## Sftpb Pulmonary surfactant-associated protein B, Rattus norvegicus

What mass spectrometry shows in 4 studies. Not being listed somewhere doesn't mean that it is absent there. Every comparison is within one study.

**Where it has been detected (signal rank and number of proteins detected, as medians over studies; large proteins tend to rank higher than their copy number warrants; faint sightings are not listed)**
• bronchoalveolar lavage fluid: rank 49 of 470 (1 study)
• lung: rank 310 of 5100 (3 studies, 210 to 2000)

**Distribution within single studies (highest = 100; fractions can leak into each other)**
• lung 100
• testis 100, lung 41

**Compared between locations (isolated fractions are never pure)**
• kidney vs lung [Rattus norvegicus]: 83x lower (n=8, technical repeats)